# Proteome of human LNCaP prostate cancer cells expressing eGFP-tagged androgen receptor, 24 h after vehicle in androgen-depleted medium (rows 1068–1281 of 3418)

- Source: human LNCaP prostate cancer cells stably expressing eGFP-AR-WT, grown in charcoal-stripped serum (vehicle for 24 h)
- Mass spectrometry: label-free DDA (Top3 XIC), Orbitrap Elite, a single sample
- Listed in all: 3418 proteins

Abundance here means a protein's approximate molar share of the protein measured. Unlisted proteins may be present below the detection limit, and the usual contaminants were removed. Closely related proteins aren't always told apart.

Heterochromatin protein 1-binding protein 3 (HP1BP3): 0.015%; Pterin-4-alpha-carbinolamine dehydratase (PCBD1): 0.014%; Phosphoserine phosphatase (PSPH): 0.014%; Enoyl-CoA delta isomerase 2 (ECI2): 0.014%; Nuclear cap-binding protein subunit 1 (NCBP1): 0.014%; SPRY domain-containing protein 4 (SPRYD4): 0.014%; Flotillin-2 (FLOT2): 0.014%; Pescadillo homolog (PES1): 0.014%; Proteasome activator complex subunit 1 (PSME1): 0.014%; (3R)-3-hydroxyacyl-CoA dehydrogenase (HSD17B8): 0.014%; Dynamin-2 (DNM2): 0.014%; Ras-related protein Rab-14 (RAB14): 0.014%; AP-1 complex subunit mu-2 (AP1M2): 0.014%; U2 small nuclear ribonucleoprotein A' (SNRPA1): 0.014%; CTP synthase 1 (CTPS1): 0.014%; Flotillin-1 (FLOT1): 0.014%; Very-long-chain (3R)-3-hydroxyacyl-CoA dehydratase 3 (HACD3): 0.014%; Adhesion G-protein coupled receptor G6 (ADGRG6): 0.014%; ATP-binding cassette sub-family C member 4 (ABCC4): 0.014%; TATA-binding protein-associated factor 2N (TAF15): 0.014%; Cell growth regulator with EF hand domain protein 1 (CGREF1): 0.014%; CD276 antigen (CD276): 0.014%; Elongin-C (ELOC): 0.014%; Acyl-coenzyme A thioesterase 1 (ACOT1): 0.014%; Thioredoxin-related transmembrane protein 2 (TMX2): 0.014%; ATP-dependent DNA helicase Q1 (RECQL): 0.014%; Spermidine synthase (SRM): 0.014%; CDK5 regulatory subunit-associated protein 3 (CDK5RAP3): 0.014%; GTP:AMP phosphotransferase AK3, mitochondrial (AK3): 0.014%.
Thioredoxin-related transmembrane protein 1 (TMX1): 0.014%; DBIRD complex subunit ZNF326 (ZNF326): 0.014%; Serine/arginine-rich splicing factor 5 (SRSF5): 0.014%; Protein NDRG3 (NDRG3): 0.014%; Proteasome subunit beta type-3 (PSMB3): 0.014%; Actin-related protein 2 (ACTR2): 0.014%; DnaJ homolog subfamily A member 2 (DNAJA2): 0.014%; Annexin A11 (ANXA11): 0.014%; Acyl-CoA-binding protein (DBI): 0.014%; Nuclear pore complex protein Nup155 (NUP155): 0.014%; Lysophospholipase-like protein 1 (LYPLAL1): 0.014%; Transcription factor BTF3 (BTF3): 0.014%; Tumor protein D52 (TPD52): 0.014%; Pre-mRNA 3'-end-processing factor FIP1 (FIP1L1): 0.013%; Alcohol dehydrogenase class-3 (ADH5): 0.013%; Translation initiation factor eIF2B subunit epsilon (EIF2B5): 0.013%; Metastasis-associated protein MTA2 (MTA2): 0.013%; OCIA domain-containing protein 2 (OCIAD2): 0.013%; COP9 signalosome complex subunit 8 (COPS8): 0.013%; Small subunit processome component 20 homolog (UTP20): 0.013%; Luc7-like protein 3 (LUC7L3): 0.013%; Interferon regulatory factor 6 (IRF6): 0.013%; Protein unc-45 homolog A (UNC45A): 0.013%; NADH dehydrogenase [ubiquinone] flavoprotein 2, mitochondrial (NDUFV2): 0.013%; Copine-1 (CPNE1): 0.013%; Cell division cycle 5-like protein (CDC5L): 0.013%; Thymidylate kinase (DTYMK): 0.013%; Gamma-adducin (ADD3): 0.013%; Ribosomal protein S6 kinase alpha-3 (RPS6KA3): 0.013%.
COP9 signalosome complex subunit 4 (COPS4): 0.013%; Electron transfer flavoprotein-ubiquinone oxidoreductase, mitochondrial (ETFDH): 0.013%; Protein NipSnap homolog 3A (NIPSNAP3A): 0.013%; 2',5'-phosphodiesterase 12 (PDE12): 0.013%; ADP-ribosylation factor-like protein 8B (ARL8B): 0.013%; Small ubiquitin-related modifier 2 (SUMO2): 0.013%; Nuclear RNA export factor 1 (NXF1): 0.013%; Adenylate kinase 4, mitochondrial (AK4): 0.013%; Deubiquitinating protein VCPIP1 (VCPIP1): 0.013%; Chromobox protein homolog 5 (CBX5): 0.013%; Early endosome antigen 1 (EEA1): 0.013%; Replication factor C subunit 4 (RFC4): 0.013%; Transmembrane emp24 domain-containing protein 4 (TMED4): 0.013%; BRISC and BRCA1-A complex member 1 (BABAM1): 0.013%; S-adenosylmethionine synthase isoform type-2 (MAT2A): 0.013%; Procollagen-lysine,2-oxoglutarate 5-dioxygenase 1 (PLOD1): 0.013%; Large ribosomal subunit protein mL37 (MRPL37): 0.013%; Sorting nexin-1 (SNX1): 0.013%; E3 ubiquitin/ISG15 ligase TRIM25 (TRIM25): 0.013%; D-dopachrome decarboxylase (DDT): 0.013%; Threonine synthase-like 1 (THNSL1): 0.013%; Ephrin type-A receptor 7 (EPHA7): 0.013%; DNA-directed RNA polymerase II subunit RPB1 (POLR2A): 0.013%; NEDD8-activating enzyme E1 catalytic subunit (UBA3): 0.013%; DNA repair protein RAD50 (RAD50): 0.013%; SEC23-interacting protein (SEC23IP): 0.013%; Ubiquitin carboxyl-terminal hydrolase 15 (USP15): 0.013%; Nuclear protein localization protein 4 homolog (NPLOC4): 0.013%; Coiled-coil domain-containing protein 25 (CCDC25): 0.013%.
Ubiquitin-conjugating enzyme E2 variant 2 (UBE2V2): 0.013%; Drebrin-like protein (DBNL): 0.013%; Nucleoplasmin-3 (NPM3): 0.013%; Aminoacylase-1 (ACY1): 0.013%; DnaJ homolog subfamily C member 7 (DNAJC7): 0.013%; Ribosomal RNA processing protein 1 homolog B (RRP1B): 0.013%; Transmembrane emp24 domain-containing protein 2 (TMED2): 0.013%; Synaptic vesicle membrane protein VAT-1 homolog (VAT1): 0.012%; Hepatoma-derived growth factor-related protein 2 (HDGFL2): 0.012%; Pyrroline-5-carboxylate reductase 2 (PYCR2): 0.012%; Lysosome membrane protein 2 (SCARB2): 0.012%; ATP-binding cassette sub-family F member 2 (ABCF2): 0.012%; Lysosome-associated membrane glycoprotein 2 (LAMP2): 0.012%; Cholinesterase (BCHE): 0.012%; Vacuolar protein sorting-associated protein 29 (VPS29): 0.012%; Delta(24)-sterol reductase (DHCR24): 0.012%; Lysosomal acid glucosylceramidase (GBA1): 0.012%; Structural maintenance of chromosomes protein 2 (SMC2): 0.012%; DAZ-associated protein 1 (DAZAP1): 0.012%; Serine/threonine-protein phosphatase PP1-beta catalytic subunit (PPP1CB): 0.012%; Protein scribble homolog (SCRIB): 0.012%; Serine/threonine-protein phosphatase 2A activator (PTPA): 0.012%; Peptidyl-prolyl cis-trans isomerase FKBP10 (FKBP10): 0.012%; Protein RCC2 (RCC2): 0.012%; Density-regulated protein (DENR): 0.012%; Farnesyl pyrophosphate synthase (FDPS): 0.012%; Methylmalonyl-CoA mutase, mitochondrial (MMUT): 0.012%; AP-1 complex subunit gamma-1 (AP1G1): 0.012%; Serine/threonine-protein kinase OSR1 (OXSR1): 0.012%.
COP9 signalosome complex subunit 6 (COPS6): 0.012%; High mobility group protein B2 (HMGB2): 0.012%; AT-rich interactive domain-containing protein 2 (ARID2): 0.012%; NAD(P)H-hydrate epimerase (NAXE): 0.012%; MARCKS-related protein (MARCKSL1): 0.012%; Ubiquitin thioesterase OTUB1 (OTUB1): 0.012%; Twinfilin-1 (TWF1): 0.012%; Lysosomal alpha-mannosidase (MAN2B1): 0.012%; Tyrosine-protein kinase BAZ1B (BAZ1B): 0.012%; Pre-mRNA-processing factor 40 homolog A (PRPF40A): 0.012%; UMP-CMP kinase (CMPK1): 0.012%; Plexin-B2 (PLXNB2): 0.012%; Mesencephalic astrocyte-derived neurotrophic factor (MANF): 0.012%; Basal cell adhesion molecule (BCAM): 0.012%; RNA-binding protein FXR1 (FXR1): 0.012%; Jupiter microtubule associated homolog 2 (JPT2): 0.012%; Inositol monophosphatase 1 (IMPA1): 0.012%; Cleavage stimulation factor subunit 2 (CSTF2): 0.012%; Pro-cathepsin H (CTSH): 0.012%; Signal recognition particle 9 kDa protein (SRP9): 0.012%; SRA stem-loop-interacting RNA-binding protein, mitochondrial (SLIRP): 0.012%; Phosphoglucomutase-1 (PGM1): 0.012%; Large ribosomal subunit protein mL41 (MRPL41): 0.012%; COP9 signalosome complex subunit 2 (COPS2): 0.012%; Multifunctional protein CAD (CAD): 0.012%; Nucleolysin TIAR (TIAL1): 0.012%; Cytoplasmic dynein 1 intermediate chain 2 (DYNC1I2): 0.012%; Stathmin (STMN1): 0.012%; AP-2 complex subunit mu (AP2M1): 0.012%.
Heterogeneous nuclear ribonucleoprotein U-like protein 1 (HNRNPUL1): 0.012%; Transmembrane emp24 domain-containing protein 7 (TMED7): 0.012%; N-alpha-acetyltransferase 15, NatA auxiliary subunit (NAA15): 0.012%; Protein PRRC2A (PRRC2A): 0.012%; LRP chaperone MESD (MESD): 0.011%; Sequestosome-1 (SQSTM1): 0.011%; Small nuclear ribonucleoprotein F (SNRPF): 0.011%; Occludin (OCLN): 0.011%; ATP-dependent RNA helicase DDX24 (DDX24): 0.011%; Protein-L-isoaspartate(D-aspartate) O-methyltransferase (PCMT1): 0.011%; Core histone macro-H2A.2 (MACROH2A2): 0.011%; Spondin-2 (SPON2): 0.011%; Lipoma-preferred partner (LPP): 0.011%; Glutathione S-transferase omega-1 (GSTO1): 0.011%; Glycine cleavage system H protein, mitochondrial (GCSH): 0.011%; Sorting nexin-5 (SNX5): 0.011%; NADH dehydrogenase [ubiquinone] iron-sulfur protein 3, mitochondrial (NDUFS3): 0.011%; ATP-dependent RNA helicase DDX54 (DDX54): 0.011%; Ribosomal biogenesis protein LAS1L (LAS1L): 0.011%; Golgi membrane protein 1 (GOLM1): 0.011%; Myeloid-derived growth factor (MYDGF): 0.011%; Protein phosphatase 1 regulatory subunit 7 (PPP1R7): 0.011%; Cancer-related nucleoside-triphosphatase (NTPCR): 0.011%; Dynamin-1-like protein (DNM1L): 0.011%; Phosphatidylinositol 3-kinase regulatory subunit beta (PIK3R2): 0.011%; Kunitz-type protease inhibitor 1 (SPINT1): 0.011%; Splicing regulator ARVCF (ARVCF): 0.011%; S-methyl-5'-thioadenosine phosphorylase (MTAP): 0.011%; U2 small nuclear ribonucleoprotein B'' (SNRPB2): 0.011%.
Double-stranded RNA-binding protein Staufen homolog 1 (STAU1): 0.011%; Small acidic protein (SMAP): 0.011%; NEDD8-activating enzyme E1 regulatory subunit (NAE1): 0.011%; Ribosome-releasing factor 2, mitochondrial (GFM2): 0.011%; Septin-2 (SEPTIN2): 0.011%; Synaptogyrin-2 (SYNGR2): 0.011%; Ragulator complex protein LAMTOR1 (LAMTOR1): 0.011%; Bcl-2-like protein 13 (BCL2L13): 0.011%; Malignant T-cell-amplified sequence 1 (MCTS1): 0.011%; FUN14 domain-containing protein 2 (FUNDC2): 0.011%; FAS-associated factor 2 (FAF2): 0.011%; Exportin-T (XPOT): 0.011%; Adapter SH3BGRL (SH3BGRL): 0.011%; Clathrin light chain B (CLTB): 0.011%; Cordon-bleu protein-like 1 (COBLL1): 0.011%; Monocarboxylate transporter 1 (SLC16A1): 0.011%; Glycogen synthase kinase-3 beta (GSK3B): 0.011%; Isocitrate dehydrogenase [NAD] subunit beta, mitochondrial (IDH3B): 0.011%; Protein flightless-1 homolog (FLII): 0.011%; Propionyl-CoA carboxylase beta chain, mitochondrial (PCCB): 0.011%; Arfaptin-1 (ARFIP1): 0.011%; Peroxisomal acyl-coenzyme A oxidase 1 (ACOX1): 0.011%; NADH dehydrogenase [ubiquinone] 1 alpha subcomplex subunit 10, mitochondrial (NDUFA10): 0.011%; LEM domain-containing protein 2 (LEMD2): 0.011%; Platelet-activating factor acetylhydrolase IB subunit alpha2 (PAFAH1B2): 0.011%; Prostatic acid phosphatase (ACP3): 0.011%; GrpE protein homolog 1, mitochondrial (GRPEL1): 0.011%; Prosaposin (PSAP): 0.011%; Alpha-N-acetylgalactosaminidase (NAGA): 0.011%.
Putative divalent cation/proton antiporter TMEM165 (TMEM165): 0.011%; Thimet oligopeptidase (THOP1): 0.011%; Beta-hexosaminidase subunit alpha (HEXA): 0.011%; Prostaglandin F2 receptor negative regulator (PTGFRN): 0.011%; Rap1 GTPase-GDP dissociation stimulator 1 (RAP1GDS1): 0.011%; Carboxymethylenebutenolidase homolog (CMBL): 0.011%; Nucleoside diphosphate kinase 3 (NME3): 0.011%; Golgin subfamily A member 5 (GOLGA5): 0.011%; Coiled-coil domain-containing protein 86 (CCDC86): 0.011%; Protein phosphatase 1A (PPM1A): 0.011%; Partner of Y14 and mago (PYM1): 0.01%.